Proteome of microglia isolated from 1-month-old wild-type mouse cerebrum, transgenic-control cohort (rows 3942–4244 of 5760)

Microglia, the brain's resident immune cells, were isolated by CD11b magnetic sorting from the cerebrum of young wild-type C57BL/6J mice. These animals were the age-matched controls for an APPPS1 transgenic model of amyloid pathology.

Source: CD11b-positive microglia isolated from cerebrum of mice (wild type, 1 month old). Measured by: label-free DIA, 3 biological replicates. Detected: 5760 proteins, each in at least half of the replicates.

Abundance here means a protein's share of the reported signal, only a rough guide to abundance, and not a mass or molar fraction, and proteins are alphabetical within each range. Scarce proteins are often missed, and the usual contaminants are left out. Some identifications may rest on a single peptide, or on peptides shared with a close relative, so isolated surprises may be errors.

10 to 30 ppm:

| gene | description |
| --- | --- |
| Aaas | Aladin |
| Abcf3 | ATP-binding cassette sub-family F member 3 |
| Acot8 | Acyl-coenzyme A thioesterase 8 |
| Acox1 | Peroxisomal acyl-coenzyme A oxidase 1 |
| Adam9 | Disintegrin and metalloproteinase domain-containing protein 9 |
| Adcy2 | Adenylate cyclase type 2 |
| Adprm | Manganese-dependent ADP-ribose/CDP-alcohol diphosphatase |
| Afg1l | AFG1-like ATPase |
| Ankle2 | Ankyrin repeat and LEM domain-containing protein 2 |
| Ap4m1 | AP-4 complex subunit mu-1 |
| Ap4s1 | AP-4 complex subunit sigma-1 |
| Arf3 | ADP-ribosylation factor 3 |
| Arhgap44 | Rho GTPase-activating protein 44 |
| Ate1 | Arginyl-tRNA--protein transferase 1 |
| Atp1a4 | Sodium/potassium-transporting ATPase subunit alpha-4 |
| B4galt1 | Beta-1,4-galactosyltransferase 1 |
| Bad | Bcl2-associated agonist of cell death |
| Bccip | BRCA2 and CDKN1A-interacting protein |
| Bltp3b | Bridge-like lipid transfer protein family member 3B |
| C1qtnf5 | Complement C1q tumor necrosis factor-related protein 5 |
| C2cd2l | Phospholipid transfer protein C2CD2L |
| Calhm2 | Calcium homeostasis modulator protein 2 |
| Cand2 | Cullin-associated NEDD8-dissociated protein 2 |
| Capn3 | Calpain-3 |
| Ccdc124 | Coiled-coil domain-containing protein 124 |
| Cd163 | Scavenger receptor cysteine-rich type 1 protein M130 |
| Cd74 | H-2 class II histocompatibility antigen gamma chain |
| Cert1 | Ceramide transfer protein |
| Ciapin1 | Anamorsin |
| Clec4a | C-type lectin domain family 4 member A |
| Clec5a | C-type lectin domain family 5 member A |
| Cln3 | Battenin |
| Clvs2 | Clavesin-2 |
| Clybl | Citramalyl-CoA lyase, mitochondrial |
| Cnpy4 | Protein canopy homolog 4 |
| Cpne6 | Copine-6 |
| Cpsf1 | Cleavage and polyadenylation specificity factor subunit 1 |
| Cpsf2 | Cleavage and polyadenylation specificity factor subunit 2 |
| Crym | Ketimine reductase mu-crystallin |
| Csrp1 | Cysteine and glycine-rich protein 1 |
| Cwc27 | Spliceosome-associated protein CWC27 homolog |
| Cyria | CYFIP-related Rac1 interactor A |
| Dcaf7 | DDB1- and CUL4-associated factor 7 |
| Dctpp1 | dCTP pyrophosphatase 1 |
| Diaph1 | Protein diaphanous homolog 1 |
| Dtymk | Thymidylate kinase |
| Dus3l | tRNA-dihydrouridine(47) synthase [NAD(P)(+)]-like |
| Ehbp1 | EH domain-binding protein 1 |
| Elac2 | Zinc phosphodiesterase ELAC protein 2 |
| Eml2 | Echinoderm microtubule-associated protein-like 2 |
| Enpp4 | Bis(5'-adenosyl)-triphosphatase enpp4 |
| Ergic2 | Endoplasmic reticulum-Golgi intermediate compartment protein 2 |
| Erlec1 | Endoplasmic reticulum lectin 1 |
| Erlin1 | Erlin-1 |
| Etnk1 | Ethanolamine kinase 1 |
| Exosc10 | Exosome complex component 10 |
| Fer | Tyrosine-protein kinase Fer |
| Ferry3 | FERRY endosomal RAB5 effector complex subunit 3 |
| Foxk1 | Forkhead box protein K1 |
| Fto | Alpha-ketoglutarate-dependent dioxygenase FTO |
| Gdpd1 | Lysophospholipase D GDPD1 |
| Ggact | Gamma-glutamylaminecyclotransferase |
| Ggct | Gamma-glutamylcyclotransferase |
| Gid8 | Glucose-induced degradation protein 8 homolog |
| Gipc1 | PDZ domain-containing protein GIPC1 |
| Gla | Alpha-galactosidase A |
| Gpkow | G-patch domain and KOW motifs-containing protein |
| Gtf2f1 | General transcription factor IIF subunit 1 |
| Gxylt1 | Glucoside xylosyltransferase 1 |
| Hdac2 | Histone deacetylase 2 |
| Hdac3 | Histone deacetylase 3 |
| Hdac6 | Protein deacetylase HDAC6 |
| Hmgb3 | High mobility group protein B3 |
| Hmgn5 | High mobility group nucleosome-binding domain-containing protein 5 |
| Isca1 | Iron-sulfur cluster assembly 1 homolog, mitochondrial |
| Itga9 | Integrin alpha-9 |
| Itpripl1 | Inositol 1,4,5-trisphosphate receptor-interacting protein-like 1 |
| Itsn1 | Intersectin-1 |
| Iws1 | Protein IWS1 homolog |
| Jtb | Protein JTB |
| Kif1a | Kinesin-like protein KIF1A |
| Kif3a | Kinesin-like protein KIF3A |
| Kifbp | KIF-binding protein |
| Kpna2 | Importin subunit alpha-1 |
| Lat2 | Linker for activation of T-cells family member 2 |
| Ldaf1 | Lipid droplet assembly factor 1 |
| Lig3 | DNA ligase 3 |
| Lrch3 | DISP complex protein LRCH3 |
| Lrrc20 | Leucine-rich repeat-containing protein 20 |
| Luzp1 | Leucine zipper protein 1 |
| Ly6h | Lymphocyte antigen 6H |
| Mad1l1 | Mitotic spindle assembly checkpoint protein MAD1 |
| Map3k5 | Mitogen-activated protein kinase kinase kinase 5 |
| Map4k5 | Mitogen-activated protein kinase kinase kinase kinase 5 |
| Mblac2 | Acyl-coenzyme A thioesterase MBLAC2 |
| Mea1 | Male-enhanced antigen 1 |
| Mettl16 | RNA N(6)-adenosine-methyltransferase METTL16 |
| Mob3c | MOB kinase activator 3C |
| Mrpl50 | Large ribosomal subunit protein mL50 |
| Mrpl9 | Large ribosomal subunit protein bL9m |
| Mrps34 | Small ribosomal subunit protein mS34 |
| Msh2 | DNA mismatch repair protein Msh2 |
| Msh6 | DNA mismatch repair protein Msh6 |
| Mtif2 | Translation initiation factor IF-2, mitochondrial |
| Myh8 | Myosin-8 |
| Naa30 | N-alpha-acetyltransferase 30 |
| Napb | Beta-soluble NSF attachment protein |
| Nat9 | Alpha/beta-tubulin-N-acetyltransferase 9 |
| Nfya | Nuclear transcription factor Y subunit alpha |
| Nherf2 | Na(+)/H(+) exchange regulatory cofactor NHE-RF2 |
| Nol7 | U3 small nucleolar RNA-associated protein NOL7 |
| Nup188 | Nucleoporin NUP188 |
| Nxf1 | Nuclear RNA export factor 1 |
| Orai2 | Protein orai-2 |
| Os9 | Protein OS-9 |
| Pam16 | Mitochondrial import inner membrane translocase subunit TIM16 |
| Pcmtd1 | Protein-L-isoaspartate O-methyltransferase domain-containing protein 1 |
| Pgcka1 | PDCD10 and GCKIII kinases-associated protein 1 |
| Pigo | GPI ethanolamine phosphate transferase 3, catalytic subunit |
| Pkn2 | Serine/threonine-protein kinase N2 |
| Plrg1 | Pleiotropic regulator 1 |
| Pnpla7 | Patatin-like phospholipase domain-containing protein 7 |
| Pnpla8 | Calcium-independent phospholipase A2-gamma |
| Ppil4 | Peptidyl-prolyl cis-trans isomerase-like 4 |
| Ppp2r1b | Serine/threonine-protein phosphatase 2A 65 kDa regulatory subunit A beta isoform |
| Pptc7 | Protein phosphatase PTC7 homolog |
| Ptcd3 | Small ribosomal subunit protein mS39 |
| Pus10 | tRNA pseudouridine synthase Pus10 |
| Q3TQI7 | Splicing factor C9orf78 homolog |
| Q3UE31 | Uncharacterized protein KIAA0930 homolog |
| Rab24 | Ras-related protein Rab-24 |
| Rbm10 | RNA-binding protein 10 |
| Rfc3 | Replication factor C subunit 3 |
| Rit1 | GTP-binding protein Rit1 |
| Rnasel | 2-5A-dependent ribonuclease |
| Rnf130 | E3 ubiquitin-protein ligase RNF130 |
| Rnf14 | E3 ubiquitin-protein ligase RNF14 |
| Romo1 | Reactive oxygen species modulator 1 |
| Rpp40 | Ribonuclease P protein subunit p40 |
| S100b | Protein S100-B |
| S1pr1 | Sphingosine 1-phosphate receptor 1 |
| Sap30bp | SAP30-binding protein |
| Sardh | Sarcosine dehydrogenase, mitochondrial |
| Sars2 | Serine--tRNA ligase, mitochondrial |
| Scg2 | Secretogranin-2 |
| Scoc | Short coiled-coil protein |
| Sin3a | Paired amphipathic helix protein Sin3a |
| Slc16a3 | Monocarboxylate transporter 4 |
| Slc35a3 | UDP-N-acetylglucosamine transporter |
| Slc43a2 | Large neutral amino acids transporter small subunit 4 |
| Slc49a4 | Solute carrier family 49 member 4 |
| Slc7a6os | Probable RNA polymerase II nuclear localization protein SLC7A6OS |
| Smarcc1 | SWI/SNF complex subunit SMARCC1 |
| Snca | Alpha-synuclein |
| Snn | Stannin |
| Snx13 | Sorting nexin-13 |
| Soat1 | Sterol O-acyltransferase 1 |
| Spryd7 | SPRY domain-containing protein 7 |
| Stard5 | StAR-related lipid transfer protein 5 |
| Stx17 | Syntaxin-17 |
| Stx2 | Syntaxin-2 |
| Sumf1 | Formylglycine-generating enzyme |
| Svbp | Small vasohibin-binding protein |
| Sycp2 | Synaptonemal complex protein 2 |
| Tifab | TRAF-interacting protein with FHA domain-containing protein B |
| Tmem160 | Transmembrane protein 160 |
| Tmem165 | Putative divalent cation/proton antiporter TMEM165 |
| Tmem87a | Transmembrane protein 87A |
| Tmem97 | Sigma intracellular receptor 2 |
| Tomm40l | Mitochondrial import receptor subunit TOM40B |
| Trappc10 | Trafficking protein particle complex subunit 10 |
| Trim21 | E3 ubiquitin-protein ligase TRIM21 |
| Trim56 | E3 ubiquitin-protein ligase TRIM56 |
| Tsr1 | Pre-rRNA-processing protein TSR1 homolog |
| Tubgcp3 | Gamma-tubulin complex component 3 |
| Tut1 | Speckle targeted PIP5K1A-regulated poly(A) polymerase |
| Ubxn7 | UBX domain-containing protein 7 |
| Uros | Uroporphyrinogen-III synthase |
| Ush2A | Usherin |
| Usp19 | Ubiquitin carboxyl-terminal hydrolase 19 |
| Vmp1 | Vacuole membrane protein 1 |
| Wdfy2 | WD repeat and FYVE domain-containing protein 2 |
| Xylb | Xylulose kinase |
| Yme1l1 | ATP-dependent zinc metalloprotease YME1L1 |
| Zfand6 | AN1-type zinc finger protein 6 |
| Zfpl1 | Zinc finger protein-like 1 |
| Znrd2 | Protein ZNRD2 |
| Zranb2 | Zinc finger Ran-binding domain-containing protein 2 |

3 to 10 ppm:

| gene | name |
| --- | --- |
| Abcd4 | Lysosomal cobalamin transporter ABCD4 |
| Adcy7 | Adenylate cyclase type 7 |
| Adissp | Adipose-secreted signaling protein |
| Alkbh3 | Alpha-ketoglutarate-dependent dioxygenase alkB homolog 3 |
| Ap3s2 | AP-3 complex subunit sigma-2 |
| Arb2a | Cotranscriptional regulator ARB2A |
| Arl5a | ADP-ribosylation factor-like protein 5A |
| Aspa | Aspartoacylase |
| Atp6ap2 | Renin receptor |
| Atpaf1 | ATP synthase mitochondrial F1 complex assembly factor 1 |
| Atpaf2 | ATP synthase mitochondrial F1 complex assembly factor 2 |
| Brap | BRCA1-associated protein |
| Btd | Biotinidase |
| Bud31 | Protein BUD31 homolog |
| Carmil1 | F-actin-uncapping protein LRRC16A |
| Cars2 | Probable cysteine--tRNA ligase, mitochondrial |
| Cd300a | CMRF35-like molecule 8 |
| Cdc23 | Cell division cycle protein 23 homolog |
| Cdc42ep4 | Cdc42 effector protein 4 |
| Cdc73 | Parafibromin |
| Cib1 | Calcium and integrin-binding protein 1 |
| Clstn3 | Calsyntenin-3 |
| Cog7 | Conserved oligomeric Golgi complex subunit 7 |
| Creld1 | Protein disulfide isomerase Creld1 |
| Ctu2 | Cytoplasmic tRNA 2-thiolation protein 2 |
| Def6 | Differentially expressed in FDCP 6 |
| Dnajb6 | DnaJ homolog subfamily B member 6 |
| Dpysl5 | Dihydropyrimidinase-related protein 5 |
| Erf | ETS domain-containing transcription factor ERF |
| Fxn | Frataxin, mitochondrial |
| Fxr2 | RNA-binding protein FXR2 |
| Gar1 | H/ACA ribonucleoprotein complex subunit 1 |
| Get1 | Guided entry of tail-anchored proteins factor 1 |
| Gga2 | ADP-ribosylation factor-binding protein GGA2 |
| Gja1 | Gap junction alpha-1 protein |
| Gne | Bifunctional UDP-N-acetylglucosamine 2-epimerase/N-acetylmannosamine kinase |
| Gtf3c5 | General transcription factor 3C polypeptide 5 |
| H2bc14/H2bc9/H2bc18/… | Histone H2B type 1-M |
| Hcn1 | Potassium/sodium hyperpolarization-activated cyclic nucleotide-gated channel 1 |
| Hdhd5 | Haloacid dehalogenase-like hydrolase domain-containing 5 |
| Heatr3 | HEAT repeat-containing protein 3 |
| Hps6 | BLOC-2 complex member HPS6 |
| Hspa2 | Heat shock-related 70 kDa protein 2 |
| Hycc1 | Hyccin |
| Kank3 | KN motif and ankyrin repeat domain-containing protein 3 |
| Kctd21 | BTB/POZ domain-containing protein KCTD21 |
| Kif1b | Kinesin-like protein KIF1B |
| Kif21b | Kinesin-like protein KIF21B |
| Krit1 | Krev interaction trapped protein 1 |
| Lag3 | Lymphocyte activation gene 3 protein |
| Lsm1 | U6 snRNA-associated Sm-like protein LSm1 |
| Mal2 | Protein MAL2 |
| Map2k3 | Dual specificity mitogen-activated protein kinase kinase 3 |
| Mgat2 | Alpha-1,6-mannosyl-glycoprotein 2-beta-N-acetylglucosaminyltransferase |
| Morf4l1 | Mortality factor 4-like protein 1 |
| Mrfap1 | MORF4 family-associated protein 1 |
| Mrps17 | Small ribosomal subunit protein uS17m |
| Mrps22 | Small ribosomal subunit protein mS22 |
| Msmo1 | Methylsterol monooxygenase 1 |
| Mtcl2 | Microtubule cross-linking factor 2 |
| Mtm1 | Myotubularin |
| Naa25 | N-alpha-acetyltransferase 25, NatB auxiliary subunit |
| Ntmt1 | N-terminal Xaa-Pro-Lys N-methyltransferase 1 |
| Nubpl | Iron-sulfur cluster transfer protein NUBPL |
| Nudcd1 | NudC domain-containing protein 1 |
| Ociad2 | OCIA domain-containing protein 2 |
| Pcid2 | PCI domain-containing protein 2 |
| Pcyt2 | Ethanolamine-phosphate cytidylyltransferase |
| Pdk2 | [Pyruvate dehydrogenase (acetyl-transferring)] kinase isozyme 2, mitochondrial |
| Pdpr | Pyruvate dehydrogenase phosphatase regulatory subunit, mitochondrial |
| Phf2 | Lysine-specific demethylase PHF2 |
| Pigx | GPI alpha-1,4-mannosyltransferase I, stabilizing subunit |
| Ppfia3 | Liprin-alpha-3 |
| Ppm1e | Protein phosphatase 1E |
| Prg2 | Bone marrow proteoglycan |
| Prodh | Proline dehydrogenase 1, mitochondrial |
| Pvalb | Parvalbumin alpha |
| Pwwp2a | PWWP domain-containing protein 2A |
| Qrich1 | Transcriptional regulator QRICH1 |
| Rasal1 | RasGAP-activating-like protein 1 |
| Rmnd5a | E3 ubiquitin-protein ligase RMND5A |
| Rnf25 | E3 ubiquitin-protein ligase RNF25 |
| Rprd2 | Regulation of nuclear pre-mRNA domain-containing protein 2 |
| Rps6kc1 | Ribosomal protein S6 kinase delta-1 |
| Selenoo | Protein adenylyltransferase SelO, mitochondrial |
| Sharpin | Sharpin |
| Shpk | Sedoheptulokinase |
| Slc36a1 | Proton-coupled amino acid transporter 1 |
| Slc38a9 | Neutral amino acid transporter 9 |
| Smagp | Small cell adhesion glycoprotein |
| Smarcd2 | SWI/SNF-related matrix-associated actin-dependent regulator of chromatin subfamily D member 2 |
| Smg1 | Serine/threonine-protein kinase SMG1 |
| Smg9 | Nonsense-mediated mRNA decay factor SMG9 |
| Stx18 | Syntaxin-18 |
| Tapt1 | Transmembrane anterior posterior transformation protein 1 |
| Tax1bp1 | Tax1-binding protein 1 homolog |
| Tbc1d23 | TBC1 domain family member 23 |
| Tbl1x | F-box-like/WD repeat-containing protein TBL1X |
| Tdrd7 | Tudor domain-containing protein 7 |
| Tfam | Transcription factor A, mitochondrial |
| Timmdc1 | Complex I assembly factor TIMMDC1, mitochondrial |
| Tmem115 | Transmembrane protein 115 |
| Tpst2 | Protein-tyrosine sulfotransferase 2 |
| Trim33 | E3 ubiquitin-protein ligase TRIM33 |
| Trmt61a | tRNA (adenine(58)-N(1))-methyltransferase catalytic subunit TRMT61A |
| Tspan13 | Tetraspanin-13 |
| Ttc39b | Tetratricopeptide repeat protein 39B |
| Tyw3 | tRNA wybutosine-synthesizing protein 3 homolog |
| Ubr2 | E3 ubiquitin-protein ligase UBR2 |
| Vcpip1 | Deubiquitinating protein VCPIP1 |
| Vps37c | Vacuolar protein sorting-associated protein 37C |
| Wapl | Wings apart-like protein homolog |
| Wars2 | Tryptophan--tRNA ligase, mitochondrial |
| Ybx3 | Y-box-binding protein 3 |
| Ythdf2 | YTH domain-containing family protein 2 |